## CHLRE_14g621650v5, Malonyl-CoA:ACP transacylase (MAT) domain-containing protein in Chlamydomonas reinhardtii

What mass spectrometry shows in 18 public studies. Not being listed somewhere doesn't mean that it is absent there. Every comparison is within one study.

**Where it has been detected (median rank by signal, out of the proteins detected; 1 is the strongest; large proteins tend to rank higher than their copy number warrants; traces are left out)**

  cultured cells — rank 240 of 2400 (14 studies, middle half 180 to 350)

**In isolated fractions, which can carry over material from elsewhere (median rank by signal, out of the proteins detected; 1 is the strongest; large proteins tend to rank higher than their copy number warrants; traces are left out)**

  cultured cells, membranes — rank 410 of 1800 (1 study)
  cultured cells, thylakoids — rank 560 of 2200 (1 study)

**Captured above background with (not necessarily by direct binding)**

  HA-tagged uS3 pull-down (chloramphenicol) vs wild-type untagged control pull-down [anti-HA pull-downs from Chlamydomonas reinhardtii cells]: 8.1× (n=3)
  uL5c-HA pull-down vs untagged control, both at 25 °C [anti-HA pull-downs of plastid ribosomes (uL5c-HA) from Chlamydomonas reinhardtii CC-1690 cells vs anti-HA pull-downs from Chlamydomonas reinhardtii CC-1690 cells without HA-tagged protein]: 13× (n=3)
  uL5c-HA pull-down vs untagged control, both after 15 min at 40 °C [anti-HA pull-downs of plastid ribosomes (uL5c-HA) from Chlamydomonas reinhardtii CC-1690 cells vs anti-HA pull-downs from Chlamydomonas reinhardtii CC-1690 cells without HA-tagged protein]: 4.6× (n=3)